## Enterococcus faecalis smc (chromosome segregation protein SMC)

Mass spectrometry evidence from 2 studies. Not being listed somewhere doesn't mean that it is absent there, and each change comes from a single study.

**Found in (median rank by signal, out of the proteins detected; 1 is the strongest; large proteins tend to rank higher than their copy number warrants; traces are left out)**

* cultured cells	rank 290 of 1100 (2 studies, 160 to 420)

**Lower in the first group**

* 4 h vs 1 h after dilution into fresh BHI, in Enterococcus faecalis OG1RF cultures in BHI broth: 1.3x (n=3)
* 6 h vs 1 h after dilution into fresh BHI, in Enterococcus faecalis OG1RF cultures in BHI broth: 1.9x (n=3)